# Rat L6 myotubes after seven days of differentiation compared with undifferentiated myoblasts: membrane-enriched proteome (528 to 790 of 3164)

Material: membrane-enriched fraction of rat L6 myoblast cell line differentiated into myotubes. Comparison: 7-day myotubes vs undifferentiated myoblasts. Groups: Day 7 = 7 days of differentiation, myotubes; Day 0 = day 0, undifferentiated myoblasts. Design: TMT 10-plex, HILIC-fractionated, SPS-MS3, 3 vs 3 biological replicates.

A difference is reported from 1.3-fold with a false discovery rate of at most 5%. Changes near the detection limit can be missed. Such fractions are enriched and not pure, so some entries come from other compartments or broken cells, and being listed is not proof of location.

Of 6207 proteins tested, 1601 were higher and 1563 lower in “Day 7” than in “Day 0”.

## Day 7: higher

| gene | protein name | fold change |
| --- | --- | --- |
| Serpinb6 | Protein Serpinb6 | 2.3x |
| Yy1 | Protein Yy1 | 2.3x |
| Fam98c | Protein Fam98c | 2.3x |
| Fahd2a | Oxaloacetate tautomerase Fahd2a, mitochondrial | 2.3x |
| Scrn1 | Secernin-1 | 2.3x |
| Entpd5 | Isoform of Q6P6S9, Ectonucleoside triphosphate diphosphohydrolase 5 | 2.3x |
| Slc25a11 | Isoform of P97700, Mitochondrial 2-oxoglutarate/malate carrier protein | 2.3x |
| Anxa6 | Isoform of P48037, Annexin | 2.3x |
| Ttf1 | Homeobox protein Nkx-2.1 | 2.3x |
| Acot9 | Acyl-CoA thioesterase 9 | 2.3x |
| Fry | Protein Fry | 2.3x |
| Bckdha | Isoform of P11960, 2-oxoisovalerate dehydrogenase subunit alpha, mitochondrial | 2.3x |
| Gramd4 | Protein Gramd4 | 2.3x |
| Mpp6 | Protein Mpp6 | 2.3x |
| Sbds | Ribosome maturation protein SBDS | 2.3x |
| Gstz1 | Maleylacetoacetate isomerase | 2.3x |
| Lonp1 | Lon protease homolog, mitochondrial | 2.3x |
| Pdk1 | Isoform of Q63065, | 2.3x |
| Mettl1 | tRNA (guanine-N(7)-)-methyltransferase | 2.3x |
| Mustn1 | Isoform of Q80XX4, Musculoskeletal embryonic nuclear protein 1 | 2.3x |
| Mapre3 | Microtubule-associated protein RP/EB family member 3 | 2.3x |
| Tnnt2 | Troponin T, cardiac muscle | 2.3x |
| Dusp3 | MAGUK p55 subfamily member 3 | 2.3x |
| Bcat2 | Isoform of O35854, Branched-chain-amino-acid aminotransferase | 2.3x |
| Uba1 | Ubiquitin-like modifier-activating enzyme 1 | 2.3x |
| Fnta | Isoform of Q04631, Farnesyltransferase, CAAX box, alpha | 2.3x |
| Carkd | Isoform of D4AAT7, ATP-dependent (S)-NAD(P)H-hydrate dehydratase | 2.3x |
| Timp2 | Metalloproteinase inhibitor 2 | 2.3x |
| Lmod3 | Protein Lmod3 | 2.3x |
| Hsf1 | Protein Hsf1 | 2.3x |
| Skic8 | Superkiller complex protein 8 | 2.3x |
| Actr1b | ARP1 actin-related protein 1 homolog B (Yeast) | 2.2x |
| Tamalin | General receptor for phosphoinositides 1-associated scaffold protein | 2.2x |
| Nfs1 | Isoform of Q99P39, NFS1 nitrogen fixation 1 homolog (S. cerevisiae) | 2.2x |
| Scai | Protein Scai | 2.2x |
| Fhl3 | Four and a half LIM domains 3 (Predicted) | 2.2x |
| Gaa | Lysosomal alpha-glucosidase | 2.2x |
| Eif2b3 | Translation initiation factor eIF2B subunit gamma | 2.2x |
| Phf6 | Isoform of P27605, Protein Phf6 | 2.2x |
| Gys1 | Glycogen [starch] synthase, muscle | 2.2x |
| Zfyve21 | Isoform of D3ZVP7, Zinc finger FYVE domain-containing protein 21 | 2.2x |
| Paf1 | RNA polymerase II-associated factor 1 homolog | 2.2x |
| Adh5 | Alcohol dehydrogenase class-3 | 2.2x |
| Mmp11 | Stromelysin-3 | 2.2x |
| Slc25a12 | Electrogenic aspartate/glutamate antiporter SLC25A12, mitochondrial | 2.2x |
| Gan | Giant axonal neuropathy (Predicted) | 2.2x |
| Tmem160 | Protein Tmem160 | 2.2x |
| Wdr37 | Protein Wdr37 | 2.2x |
| Aldoa | Fructose-bisphosphate aldolase A | 2.2x |
| Eef1g | Elongation factor 1-gamma | 2.2x |
| Acp1 | Isoform of P41498, Low molecular weight phosphotyrosine protein phosphatase | 2.2x |
| Aprt | Adenine phosphoribosyltransferase | 2.2x |
| Cyb5r3 | NADH-cytochrome b5 reductase 3 | 2.2x |
| Ablim1 | Isoform of F1LWK7, Protein Ablim1 | 2.2x |
| Tcaf2 | Protein Fam115c | 2.2x |
| Optn | Isoform of Q8R5M4, Optineurin | 2.2x |
| Rmnd1 | Protein Rmnd1 | 2.2x |
| Purb | Isoform of Q68A21, Transcriptional activator protein Pur-beta | 2.2x |
| Rnf14 | Protein Rnf14 | 2.2x |
| Tom1l2 | Protein Tom1l2 | 2.2x |
| Tufm | Elongation factor Tu, mitochondrial | 2.2x |
| Synpo2l | Protein Synpo2l | 2.2x |
| Idua | Protein Idua | 2.2x |
| Pgm3 | Phosphoglucomutase 3 (Predicted), isoform CRA_a | 2.2x |
| Deptor | Protein Deptor | 2.2x |
| Hsd17b10 | Isoform of O70351, 3-hydroxyacyl-CoA dehydrogenase type-2 | 2.2x |
| Carhsp1 | Calcium-regulated heat stable protein 1 | 2.2x |
| LOC685619 | Protein LOC685619 | 2.2x |
| Sms | Protein Sms | 2.2x |
| Grn | Isoform of P23785, Granulin, isoform CRA_c | 2.2x |
| Dguok | Isoform of D3ZDE4, Deoxyguanosine kinase (Predicted), isoform CRA_b | 2.2x |
| Dctn6 | Dynactin 6 (Predicted), isoform CRA_b | 2.2x |
| Taco1 | Translational activator of cytochrome c oxidase 1 | 2.2x |
| Bicd2 | Bicaudal D homolog 2 (Drosophila) | 2.2x |
| Dcun1d1 | DCN1-like protein | 2.2x |
| Hint1 | Adenosine 5'-monophosphoramidase HINT1 | 2.2x |
| Ivd | Isovaleryl-CoA dehydrogenase, mitochondrial | 2.2x |
| Prune1 | Exopolyphosphatase PRUNE1 | 2.2x |
| Senp8 | Sentrin-specific protease 8 | 2.2x |
| Aldh6a1 | Isoform of Q02253, Aldehyde dehydrogenase family 6, subfamily A1, isoform CRA_b | 2.2x |
| Itgb1bp2 | Integrin beta 1 binding protein 2 (Predicted) | 2.2x |
| Ppil1 | Peptidyl-prolyl cis-trans isomerase | 2.2x |
| Armt1 | Damage-control phosphatase ARMT1 | 2.2x |
| Dnm1 | Dynamin-1 | 2.2x |
| Asl | Isoform of P20673, Argininosuccinate lyase | 2.2x |
| Ctsb | Cathepsin B | 2.2x |
| Pip4k2b | Phosphatidylinositol 5-phosphate 4-kinase type-2 beta | 2.2x |
| Atic | Bifunctional purine biosynthesis protein ATIC | 2.2x |
| Tnni1 | Isoform of P13413, Troponin I, slow skeletal muscle | 2.1x |
| Wdr45 | WD repeat domain phosphoinositide-interacting protein 4 | 2.1x |
| Sco1 | Protein Sco1 | 2.1x |
| Ppfia4 | Isoform of Q91Z80, Liprin-alpha-4 | 2.1x |
| Suclg2 | Succinyl-CoA ligase subunit beta | 2.1x |
| Mtr | Isoform of Q9Z2Q4, 5-methyltetrahydrofolate-homocysteine methyltransferase, isoform CRA_b | 2.1x |
| Q6AXM9 | RNA ligase 1 | 2.1x |
| Hspb6 | Heat shock protein beta-6 | 2.1x |
| Asap2 | Protein Asap2 | 2.1x |
| Acsf2 | Medium-chain acyl-CoA ligase ACSF2, mitochondrial | 2.1x |
| Ecm1 | Extracellular matrix protein 1 | 2.1x |
| H1-0 | Histone H1.0 | 2.1x |
| Rad23a | Protein Rad23a | 2.1x |
| Pdpr | Protein Pdpr | 2.1x |
| Mmab | Protein Mmab | 2.1x |
| Stn1 | CST complex subunit STN1 | 2.1x |
| Fam210a | Protein FAM210A | 2.1x |
| Vps26a | Vacuolar protein sorting-associated protein 26A | 2.1x |
| Tsfm | Elongation factor Ts, mitochondrial | 2.1x |
| Trmu | Isoform of B1WC37, Mitochondrial tRNA-specific 2-thiouridylase 1 | 2.1x |
| LOC120096209 | glyceraldehyde-3-phosphate dehydrogenase (phosphorylating) | 2.1x |
| Atp5mg | ATP synthase F(0) complex subunit g, mitochondrial | 2.1x |
| Tmem126a | Transmembrane protein 126A | 2.1x |
| Ppp1cb | Serine/threonine-protein phosphatase PP1-beta catalytic subunit | 2.1x |
| Nkap | NF-kappa-B-activating protein | 2.1x |
| Nsfl1c | NSFL1 cofactor p47 | 2.1x |
| Oxsm | 3-oxoacyl-[acyl-carrier-protein] synthase, mitochondrial | 2.1x |
| Tmem11 | Transmembrane protein 11, mitochondrial | 2.1x |
| Mccc1 | Isoform of Q5I0C3, Methylcrotonoyl-CoA carboxylase subunit alpha, mitochondrial | 2.1x |
| Abr | Active breakpoint cluster region-related protein | 2.1x |
| Plekhf1 | Pleckstrin homology domain-containing family F member 1 | 2.1x |
| Tnnc2 | Protein Tnnc2 | 2.1x |
| Sspn | Protein Sspn | 2.1x |
| Akap8l | Protein Akap8l | 2.1x |
| Wdr18 | Isoform of Q499N3, RCG29171, isoform CRA_a | 2.1x |
| Gsto1 | Isoform of Q9Z339, Glutathione S-transferase omega 1 | 2.1x |
| Klhl22 | Isoform of D3ZZC3, Kelch-like protein 22 | 2.1x |
| Nisch | Nischarin | 2.1x |
| Lman2l | Lectin, mannose-binding 2-like (Predicted), isoform CRA_c | 2.1x |
| Lars2 | Protein Lars2 | 2.1x |
| RGD1565536 | Protein RGD1565536 | 2.1x |
| Glod4 | Glyoxalase domain-containing protein 4 | 2.1x |
| Rad50 | Isoform of Q9JIL8, DNA repair protein RAD50 | 2.1x |
| Got2 | Aspartate aminotransferase, mitochondrial | 2.1x |

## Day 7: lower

| gene name | description | fold change |
| --- | --- | --- |
| Erlin1 | ER lipid raft associated 1 | 2.5x |
| Slc35b3 | Protein Slc35b3 | 2.5x |
| Fut8 | Isoform of Q6EV76, Alpha-(1,6)-fucosyltransferase | 2.5x |
| Zdhhc6 | Palmitoyltransferase | 2.5x |
| Gxylt2 | Protein Gxylt2 | 2.5x |
| Rab30 | Protein Rab30 | 2.5x |
| Gypc | Glycophorin-C | 2.5x |
| Slc39a1 | Protein Slc39a1 | 2.5x |
| Kirrel1 | Kin of IRRE-like protein 1 | 2.5x |
| Ankh | Isoform of P58366, Progressive ankylosis protein homolog | 2.5x |
| Tnfrsf26 | Protein Tnfrsf26 | 2.4x |
| Fam114a1 | Protein Fam114a1 | 2.4x |
| Ddx21 | Nucleolar RNA helicase 2 | 2.4x |
| Fndc3b | Protein Fndc3b | 2.4x |
| Plod2 | Procollagen-lysine,2-oxoglutarate 5-dioxygenase 2 | 2.4x |
| Lrp1 | Prolow-density lipoprotein receptor-related protein 1 | 2.4x |
| Efnb2 | Ephrin B2 | 2.4x |
| Cers2 | Isoform of Q3T1K1, Longevity assurance homolog 2 (S. cerevisiae) | 2.4x |
| Slc7a5 | Large neutral amino acids transporter small subunit 1 | 2.4x |
| Dpy19l1 | Protein C-mannosyl-transferase DPY19L1 | 2.4x |
| Sec63 | Protein Sec63 | 2.4x |
| Slc3a2 | Isoform of Q794F9, 4F2 cell-surface antigen heavy chain | 2.4x |
| Tspan6 | Tetraspanin | 2.4x |
| Rnf26 | Protein Rnf26 | 2.4x |
| Crot | Peroxisomal carnitine O-octanoyltransferase | 2.4x |
| Atp8b2 | Phospholipid-transporting ATPase | 2.4x |
| Bpnt2 | Golgi-resident adenosine 3',5'-bisphosphate 3'-phosphatase | 2.4x |
| Pld2 | Phospholipase D2 | 2.4x |
| Tm9sf4 | Isoform of Q4KLL4, Transmembrane 9 superfamily member 4 | 2.4x |
| B3galt6 | Protein B3galt6 | 2.4x |
| Fam20b | Protein Fam20b | 2.4x |
| Daam1 | Dishevelled associated activator of morphogenesis 1 (Predicted) | 2.4x |
| Sema3a | Semaphorin-3A | 2.4x |
| Dact3 | Protein Dact3 | 2.4x |
| Tm9sf1 | Transmembrane 9 superfamily member 1 | 2.4x |
| Mbtps1 | Membrane-bound transcription factor site-1 protease | 2.4x |
| Sec61b | Protein Sec61b | 2.4x |
| Lrrc8b | Protein Lrrc8b | 2.4x |
| Lbr | Delta(14)-sterol reductase LBR | 2.4x |
| Chpf | Chondroitin polymerizing factor | 2.4x |
| Lonp2 | Lon protease homolog 2, peroxisomal | 2.4x |
| Cdh13 | Cadherin 13 | 2.4x |
| Eva1b | Fam176b protein | 2.4x |
| Dlgap5 | Dlgap5 protein | 2.4x |
| Cdca3 | Cell division cycle-associated protein 3 | 2.3x |
| Bri3bp | Bri3 binding protein | 2.3x |
| Ext2 | Protein Ext2 | 2.3x |
| Tspan33 | Tetraspanin | 2.3x |
| Cdk13 | Protein Cdk13 | 2.3x |
| Nagpa | Protein Nagpa | 2.3x |
| Slc39a11 | Zinc transporter ZIP11 | 2.3x |
| Nrp2 | Neuropilin-2 | 2.3x |
| RGD1559904 | Protein RGD1559904 | 2.3x |
| B4galt3 | Beta-1,4-galactosyltransferase 3 | 2.3x |
| Extl3 | Exostoses (Multiple)-like 3, isoform CRA_a | 2.3x |
| Slc25a30 | Kidney mitochondrial carrier protein 1 | 2.3x |
| Aebp1 | Adipocyte enhancer-binding protein 1 | 2.3x |
| Retreg1 | Reticulophagy regulator 1 | 2.3x |
| Crls1 | Cardiolipin synthase (CMP-forming) | 2.3x |
| Iglon5 | Protein Iglon5 | 2.3x |
| Chst15 | Isoform of Q8CHI9, Sulfotransferase | 2.3x |
| Tspan5 | Tetraspanin-5 | 2.3x |
| Sema3d | Protein Sema3d | 2.3x |
| RGD1309362 | Interferon-gamma-inducible GTPase Ifgga1 protein | 2.3x |
| Alg8 | Protein Alg8 | 2.3x |
| Ephb4 | Protein Ephb4 | 2.3x |
| Jam3 | Junctional adhesion molecule C | 2.3x |
| Coq2 | Isoform of Q499N4, 4-hydroxybenzoate polyprenyltransferase, mitochondrial | 2.3x |
| Cdca8 | Isoform of Q6AXW0, Borealin | 2.3x |
| Tpst2 | Protein-tyrosine sulfotransferase 2 | 2.3x |
| Itga6 | Integrin, alpha 6, isoform CRA_a | 2.3x |
| Rnft1 | Protein Rnft1 | 2.3x |
| Tnfsf18 | Protein Tnfsf18 | 2.3x |
| Steap2 | Protein Steap2 | 2.3x |
| Spry1 | Protein Spry1 | 2.3x |
| Dpy19l3 | Protein Dpy19l3 | 2.3x |
| Srebf1 | Sterol regulatory element-binding protein 1 | 2.3x |
| Cyb5b | Cytochrome b5 type B | 2.3x |
| Them6 | Protein THEM6 | 2.3x |
| RGD1563348 | Protein RGD1563348 | 2.3x |
| Ube2j1 | Protein Ube2j1 | 2.3x |
| Plxnb1 | Protein Plxnb1 | 2.3x |
| Vrk2 | Protein Vrk2 | 2.3x |
| Zfp106 | Protein Zfp106 | 2.3x |
| Slc20a1 | Sodium-dependent phosphate transporter 1 | 2.3x |
| Scd1 | Acyl-CoA desaturase 1 | 2.3x |
| RGD1559962 | Protein LOC100911856 | 2.3x |
| Tmem5 | Protein Tmem5 | 2.2x |
| Manea | Glycoprotein endo-alpha-1,2-mannosidase | 2.2x |
| Slc39a10 | Protein Slc39a10 | 2.2x |
| Antxr1 | Isoform of Q0PMD2, Anthrax toxin receptor 1 | 2.2x |
| Cd99 | Cd99 protein | 2.2x |
| Sulf2 | Protein Sulf2 | 2.2x |
| Fth1 | Isoform of P19132, Ferritin | 2.2x |
| Calhm2 | Calcium homeostasis modulator protein 2 | 2.2x |
| Cd276 | CD276 antigen | 2.2x |
| Duox1 | Dual oxidase 1 | 2.2x |
| RGD1309079 | Isoform of D4A3J1, Protein RGD1309079 | 2.2x |
| Slc35b1 | Isoform of Q6V7K3, Solute carrier family 35 member B1 | 2.2x |
| Ifitm2 | Interferon induced transmembrane protein 2 | 2.2x |
| Tmem87b | Protein Tmem87b | 2.2x |
| Sptlc1 | Serine palmitoyltransferase 1 | 2.2x |
| Atp13a2 | Cation-transporting ATPase | 2.2x |
| LOC679811 | Protein LOC679811 | 2.2x |
| Marcks | Myristoylated alanine-rich C-kinase substrate | 2.2x |
| Tmem194 | Protein Tmem194 | 2.2x |
| Fam3a | Fam3a protein | 2.2x |
| Glce | Protein Glce | 2.2x |
| Adam10 | Disintegrin and metalloproteinase domain-containing protein 10 | 2.2x |
| Yif1b | Isoform of Q6PEC3, Protein YIF1B | 2.2x |
| Ptpra | Isoform of Q03348, Receptor-type tyrosine-protein phosphatase | 2.2x |
| Adcy7 | Adenylate cyclase 7 | 2.2x |
| Hmga2 | High mobility group AT-hook 2 | 2.2x |
| Spcs1 | Protein Spcs1 | 2.2x |
| Itpr3 | Isoform of Q63269, Inositol 1,4,5-trisphosphate receptor type 3 | 2.2x |
| Gramd1a | Isoform of Q3KR56, GRAM domain containing 1A, isoform CRA_a | 2.2x |
| Ctnnb1 | Isoform of Q9WU82, Catenin (Cadherin associated protein), beta 1, isoform CRA_a | 2.2x |
| Pomt1 | Protein O-mannosyl-transferase 1 | 2.2x |
| Nom1 | Protein Nom1 | 2.2x |
| Pi4k2b | Phosphatidylinositol 4-kinase type 2-beta | 2.2x |
| Itpr1 | Inositol 1,4,5-trisphosphate-gated calcium channel ITPR1 | 2.2x |
| Sec62 | Translocation protein SEC62 | 2.2x |
| Rhoj | Protein Rhoj | 2.2x |
| Tm7sf3 | Transmembrane 7 superfamily member 3 | 2.2x |
| Mmp14 | Matrix metalloproteinase-14 | 2.2x |
| Dusp11 | RNA/RNP complex-1-interacting phosphatase | 2.2x |
| Tmx1 | Protein Tmx1 | 2.2x |
| Coro1a | Coronin-1A | 2.2x |
| Syne3 | Protein Syne3 | 2.2x |
| LOC691931 | Protein LOC691931 | 2.2x |
| Serpinh1 | Isoform of P29457, Serine (Or cysteine) proteinase inhibitor, clade H, member 1, isoform CRA_b | 2.2x |